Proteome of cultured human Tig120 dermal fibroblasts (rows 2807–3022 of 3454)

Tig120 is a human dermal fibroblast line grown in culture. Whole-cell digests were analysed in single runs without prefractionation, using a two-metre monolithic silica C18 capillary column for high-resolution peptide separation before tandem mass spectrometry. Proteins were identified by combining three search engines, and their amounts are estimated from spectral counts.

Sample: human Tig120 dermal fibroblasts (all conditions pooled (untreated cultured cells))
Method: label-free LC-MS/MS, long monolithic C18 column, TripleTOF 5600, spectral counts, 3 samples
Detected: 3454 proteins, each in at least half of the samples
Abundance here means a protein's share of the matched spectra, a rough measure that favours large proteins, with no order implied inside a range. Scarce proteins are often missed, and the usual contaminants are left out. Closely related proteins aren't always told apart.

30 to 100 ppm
AASDHPPT, L-aminoadipate-semialdehyde dehydrogenase-phosphopantetheinyl transferase [Q9NRN7]
AASS, Alpha-aminoadipic semialdehyde synthase, mitochondrial [Q9UDR5]
ACE, Angiotensin-converting enzyme [P12821]
ADAM17, Disintegrin and metalloproteinase domain-containing protein 17 [P78536]
AGPAT1, 1-acyl-sn-glycerol-3-phosphate acyltransferase alpha [Q99943]
AKT2, RAC-beta serine/threonine-protein kinase [P31751]
ANAPC7, Anaphase-promoting complex subunit 7 [Q9UJX3]
ANGPTL2, Angiopoietin-related protein 2 [Q9UKU9]
ARHGEF12, Rho guanine nucleotide exchange factor 12 [Q9NZN5]
ARL6IP1, ADP-ribosylation factor-like protein 6-interacting protein 1 [Q15041]
ARL6IP4, ADP-ribosylation factor-like protein 6-interacting protein 4 [Q66PJ3]
ASAP1, Arf-GAP with SH3 domain, ANK repeat and PH domain-containing protein 1 [Q9ULH1]
ASPSCR1, Tether containing UBX domain for GLUT4 [Q9BZE9]
ATE1, Arginyl-tRNA--protein transferase 1 [O95260]
ATP9A, Probable phospholipid-transporting ATPase IIA [O75110]
ATRAID, All-trans retinoic acid-induced differentiation factor [Q6UW56]
BABAM2, BRISC and BRCA1-A complex member 2 [Q9NXR7]
BCAT2, Branched-chain-amino-acid aminotransferase, mitochondrial [O15382]
BCCIP, BRCA2 and CDKN1A-interacting protein [Q9P287]
BCS1L, Mitochondrial chaperone BCS1 [Q9Y276]
BGN, Biglycan [P21810]
CASP1, Caspase-1 [P29466]
CCN2, CCN family member 2 [P29279]
CCZ1, Vacuolar fusion protein CCZ1 homolog [P86791]
CD82, CD82 antigen [P27701]
CDC16, Cell division cycle protein 16 homolog [Q13042]
CDIPT, CDP-diacylglycerol--inositol 3-phosphatidyltransferase [O14735]
CDKN2A, Cyclin-dependent kinase inhibitor 2A [P42771]
CHMP2A, Charged multivesicular body protein 2a [O43633]
CHMP6, Charged multivesicular body protein 6 [Q96FZ7]
CHST14, Carbohydrate sulfotransferase 14 [Q8NCH0]
CIAO2B, Cytosolic iron-sulfur assembly component 2B [Q9Y3D0]
CLUH, Clustered mitochondria protein homolog [O75153]
COA6, Cytochrome c oxidase assembly factor 6 homolog [Q5JTJ3]
COASY, Bifunctional coenzyme A synthase [Q13057]
COG1, Conserved oligomeric Golgi complex subunit 1 [Q8WTW3]
COG5, Conserved oligomeric Golgi complex subunit 5 [Q9UP83]
COG8, Conserved oligomeric Golgi complex subunit 8 [Q96MW5]
COPS7B, COP9 signalosome complex subunit 7b [Q9H9Q2]
CPQ, Carboxypeptidase Q [Q9Y646]
CPSF2, Cleavage and polyadenylation specificity factor subunit 2 [Q9P2I0]
CSNK1A1, Casein kinase I isoform alpha [P48729]
CSTF1, Cleavage stimulation factor subunit 1 [Q05048]
CTNNBL1, Beta-catenin-like protein 1 [Q8WYA6]
CTTNBP2NL, CTTNBP2 N-terminal-like protein [Q9P2B4]
DCAF7, DDB1- and CUL4-associated factor 7 [P61962]
DCXR, L-xylulose reductase [Q7Z4W1]
DDX27, Probable ATP-dependent RNA helicase DDX27 [Q96GQ7]
DDX39A, ATP-dependent RNA helicase DDX39A [O00148]
DDX54, ATP-dependent RNA helicase DDX54 [Q8TDD1]
DGKA, Diacylglycerol kinase alpha [P23743]
DNAJB12, DnaJ homolog subfamily B member 12 [Q9NXW2]
DTD1, D-aminoacyl-tRNA deacylase 1 [Q8TEA8]
EDC3, Enhancer of mRNA-decapping protein 3 [Q96F86]
EIF2B1, Translation initiation factor eIF2B subunit alpha [Q14232]
EIF2D, Eukaryotic translation initiation factor 2D [P41214]
EMP3, Epithelial membrane protein 3 [P54852]
ERMP1, Endoplasmic reticulum metallopeptidase 1 [Q7Z2K6]
FADD, FAS-associated death domain protein [Q13158]
FAF1, FAS-associated factor 1 [Q9UNN5]
FAM177A1, Protein FAM177A1 [Q8N128]
FIP1L1, Pre-mRNA 3'-end-processing factor FIP1 [Q6UN15]
FKBP14, Peptidyl-prolyl cis-trans isomerase FKBP14 [Q9NWM8]
FMR1, Fragile X messenger ribonucleoprotein 1 [Q06787]
FOCAD, Focadhesin [Q5VW36]
FUNDC2, FUN14 domain-containing protein 2 [Q9BWH2]
GCSH, Glycine cleavage system H protein, mitochondrial [P23434]
GET4, Golgi to ER traffic protein 4 homolog [Q7L5D6]
GGT7, Glutathione hydrolase 7 [Q9UJ14]
GNG2, Guanine nucleotide-binding protein G(I)/G(S)/G(O) subunit gamma-2 [P59768]
GOSR1, Golgi SNAP receptor complex member 1 [O95249]
GPAT4, Glycerol-3-phosphate acyltransferase 4 [Q86UL3]
GTF2F1, General transcription factor IIF subunit 1 [P35269]
GTPBP1, GTP-binding protein 1 [O00178]
HOMER3, Homer protein homolog 3 [Q9NSC5]
IDH3B, Isocitrate dehydrogenase [NAD] subunit beta, mitochondrial [O43837]
IKBKG, NF-kappa-B essential modulator [Q9Y6K9]
IL13RA2, Interleukin-13 receptor subunit alpha-2 [Q14627]
INPP4B, Inositol polyphosphate 4-phosphatase type II [O15327]
INPPL1, Phosphatidylinositol 3,4,5-trisphosphate 5-phosphatase 2 [O15357]
IQSEC1, IQ motif and SEC7 domain-containing protein 1 [Q6DN90]
IRGQ, Immunity-related GTPase family Q protein [Q8WZA9]
ITGA10, Integrin alpha-10 [O75578]
ITSN1, Intersectin-1 [Q15811]
JAGN1, Protein jagunal homolog 1 [Q8N5M9]
KDELR3, ER lumen protein-retaining receptor 3 [O43731]
KIRREL1, Kin of IRRE-like protein 1 [Q96J84]
LARP4B, La-related protein 4B [Q92615]
LAS1L, Ribosomal biogenesis protein LAS1L [Q9Y4W2]
LEPROT, Leptin receptor gene-related protein [O15243]
LIN7C, Protein lin-7 homolog C [Q9NUP9]
LMOD1, Leiomodin-1 [P29536]
LRRC40, Leucine-rich repeat-containing protein 40 [Q9H9A6]
LRRC8A, Volume-regulated anion channel subunit LRRC8A [Q8IWT6]
LYPLAL1, Lysophospholipase-like protein 1 [Q5VWZ2]
LZTFL1, Leucine zipper transcription factor-like protein 1 [Q9NQ48]
M6PR, Cation-dependent mannose-6-phosphate receptor [P20645]
MACROD1, ADP-ribose glycohydrolase MACROD1 [Q9BQ69]
MAIP1, m-AAA protease-interacting protein 1, mitochondrial [Q8WWC4]
MAN2B2, Epididymis-specific alpha-mannosidase [Q9Y2E5]
MAP10, Microtubule-associated protein 10 [Q9P2G4]
MAP2K4, Dual specificity mitogen-activated protein kinase kinase 4 [P45985]
MAPRE2, Microtubule-associated protein RP/EB family member 2 [Q15555]
MAPRE3, Microtubule-associated protein RP/EB family member 3 [Q9UPY8]
MCOLN1, Mucolipin-1 [Q9GZU1]
MEPCE, 7SK snRNA methylphosphate capping enzyme [Q7L2J0]
MFN2, Mitofusin-2 [O95140]
MGAT1, Alpha-1,3-mannosyl-glycoprotein 2-beta-N-acetylglucosaminyltransferase [P26572]
MIX23, Protein MIX23 [Q4VC31]
MPV17, Mitochondrial inner membrane protein Mpv17 [P39210]
MRPL12, Large ribosomal subunit protein bL12m [P52815]
MRPL14, Large ribosomal subunit protein uL14m [Q6P1L8]
MRPL15, Large ribosomal subunit protein uL15m [Q9P015]
MRPL24, Large ribosomal subunit protein uL24m [Q96A35]
MRPS18B, Small ribosomal subunit protein mS40 [Q9Y676]
MRPS2, Small ribosomal subunit protein uS2m [Q9Y399]
MRPS34, Small ribosomal subunit protein mS34 [P82930]
MYCBP, c-Myc-binding protein [Q99417]
MYD88, Myeloid differentiation primary response protein MyD88 [Q99836]
NAA25, N-alpha-acetyltransferase 25, NatB auxiliary subunit [Q14CX7]
NADK2, NAD kinase 2, mitochondrial [Q4G0N4]
NCK1, SH2/SH3 adapter protein NCK1 [P16333]
NDUFA6, NADH dehydrogenase [ubiquinone] 1 alpha subcomplex subunit 6 [P56556]
NDUFAF4, NADH dehydrogenase [ubiquinone] 1 alpha subcomplex assembly factor 4 [Q9P032]
NECTIN2, Nectin-2 [Q92692]
NEDD4, E3 ubiquitin-protein ligase NEDD4 [P46934]
NEGR1, Neuronal growth regulator 1 [Q7Z3B1]
NELFCD, Negative elongation factor C/D [Q8IXH7]
NF2, Merlin [P35240]
NHERF1, Na(+)/H(+) exchange regulatory cofactor NHE-RF1 [O14745]
NMI, N-myc-interactor [Q13287]
NMNAT1, Nicotinamide/nicotinic acid mononucleotide adenylyltransferase 1 [Q9HAN9]
NMT2, Glycylpeptide N-tetradecanoyltransferase 2 [O60551]
NOC2L, Nucleolar complex protein 2 homolog [Q9Y3T9]
NUFIP2, FMR1-interacting protein NUFIP2 [Q7Z417]
ODR4, Protein odr-4 homolog [Q5SWX8]
OSBPL1A, Oxysterol-binding protein-related protein 1 [Q9BXW6]
OTUD4, OTU domain-containing protein 4 [Q01804]
PACSIN2, Protein kinase C and casein kinase substrate in neurons protein 2 [Q9UNF0]
PES1, Pescadillo homolog [O00541]
PGM2L1, Glucose 1,6-bisphosphate synthase [Q6PCE3]
PIGT, GPI-anchor transamidase component PIGT [Q969N2]
PIP4K2C, Phosphatidylinositol 5-phosphate 4-kinase type-2 gamma [Q8TBX8]
PITHD1, PITH domain-containing protein 1 [Q9GZP4]
PNPT1, Polyribonucleotide nucleotidyltransferase 1, mitochondrial [Q8TCS8]
POLR2A, DNA-directed RNA polymerase II subunit RPB1 [P24928]
POLR2B, DNA-directed RNA polymerase II subunit RPB2 [P30876]
PPCS, Phosphopantothenate--cysteine ligase [Q9HAB8]
PPFIA1, Liprin-alpha-1 [Q13136]
PPOX, Protoporphyrinogen oxidase [P50336]
PPP1R8, Nuclear inhibitor of protein phosphatase 1 [Q12972]
PRKACB, cAMP-dependent protein kinase catalytic subunit beta [P22694]
PRSS23, Serine protease 23 [O95084]
PSMD10, 26S proteasome non-ATPase regulatory subunit 10 [O75832]
PTDSS1, Phosphatidylserine synthase 1 [P48651]
PUS1, Pseudouridylate synthase 1 homolog [Q9Y606]
PXDN, Peroxidasin homolog [Q92626]
PYCR3, Pyrroline-5-carboxylate reductase 3 [Q53H96]
QSOX2, Sulfhydryl oxidase 2 [Q6ZRP7]
RABEP2, Rab GTPase-binding effector protein 2 [Q9H5N1]
RABGAP1, Rab GTPase-activating protein 1 [Q9Y3P9]
RABGEF1, Rab5 GDP/GTP exchange factor [Q9UJ41]
RABGGTB, Geranylgeranyl transferase type-2 subunit beta [P53611]
RBM42, RNA-binding protein 42 [Q9BTD8]
RNF13, E3 ubiquitin-protein ligase RNF13 [O43567]
RRM2, Ribonucleoside-diphosphate reductase subunit M2 [P31350]
SCYL2, SCY1-like protein 2 [Q6P3W7]
SDF2L1, Stromal cell-derived factor 2-like protein 1 [Q9HCN8]
SEPHS1, Selenide, water dikinase 1 [P49903]
SEPTIN6, Septin-6 [Q14141]
SHC1, SHC-transforming protein 1 [P29353]
SHFL, Shiftless antiviral inhibitor of ribosomal frameshifting protein [Q9NUL5]
SLC1A4, Neutral amino acid transporter A [P43007]
SLC25A10, Mitochondrial dicarboxylate carrier [Q9UBX3]
SLC25A22, Mitochondrial glutamate carrier 1 [Q9H936]
SLC30A1, Proton-coupled zinc antiporter SLC30A1 [Q9Y6M5]
SMIM11, Small integral membrane protein 11 [P58511]
SMU1, WD40 repeat-containing protein SMU1 [Q2TAY7]
SNAP29, Synaptosomal-associated protein 29 [O95721]
SNTB1, Beta-1-syntrophin [Q13884]
SOD3, Extracellular superoxide dismutase [Cu-Zn] [P08294]
SPECC1L, Cytospin-A [Q69YQ0]
SPRYD4, SPRY domain-containing protein 4 [Q8WW59]
SQLE, Squalene monooxygenase [Q14534]
STAMBPL1, AMSH-like protease [Q96FJ0]
STX2, Syntaxin-2 [P32856]
SUMO1, Small ubiquitin-related modifier 1 [P63165]
TACC1, Transforming acidic coiled-coil-containing protein 1 [O75410]
TBRG4, FAST kinase domain-containing protein 4 [Q969Z0]
TEX264, Testis-expressed protein 264 [Q9Y6I9]
TJP2, Tight junction protein 2 [Q9UDY2]
TMED4, Transmembrane emp24 domain-containing protein 4 [Q7Z7H5]
TMF1, TATA element modulatory factor [P82094]
TMT1A, Thiol S-methyltransferase TMT1A [Q9H8H3]
TNFAIP2, Tumor necrosis factor alpha-induced protein 2 [Q03169]
TOMM22, Mitochondrial import receptor subunit TOM22 homolog [Q9NS69]
TRIR, Telomerase RNA component interacting RNase [Q9BQ61]
TSR1, Pre-rRNA-processing protein TSR1 homolog [Q2NL82]
TUBGCP2, Gamma-tubulin complex component 2 [Q9BSJ2]
UBAC2, Ubiquitin-associated domain-containing protein 2 [Q8NBM4]
UBE2V2, Ubiquitin-conjugating enzyme E2 variant 2 [Q15819]
UBE4A, Ubiquitin conjugation factor E4 A [Q14139]
UFSP2, Ufm1-specific protease 2 [Q9NUQ7]
UGGT2, UDP-glucose:glycoprotein glucosyltransferase 2 [Q9NYU1]
UQCRQ, Cytochrome b-c1 complex subunit 8 [O14949]
VAMP5, Vesicle-associated membrane protein 5 [O95183]
VPS26C, Vacuolar protein sorting-associated protein 26C [O14972]
VPS45, Vacuolar protein sorting-associated protein 45 [Q9NRW7]
VTI1B, Vesicle transport through interaction with t-SNAREs homolog 1B [Q9UEU0]
WBP2, WW domain-binding protein 2 [Q969T9]
WDR37, WD repeat-containing protein 37 [Q9Y2I8]
WIPI2, WD repeat domain phosphoinositide-interacting protein 2 [Q9Y4P8]
XPNPEP3, Xaa-Pro aminopeptidase 3 [Q9NQH7]
YTHDF2, YTH domain-containing family protein 2 [Q9Y5A9]
ZCCHC24, Zinc finger CCHC domain-containing protein 24 [Q8N2G6]
ZNF326, DBIRD complex subunit ZNF326 [Q5BKZ1]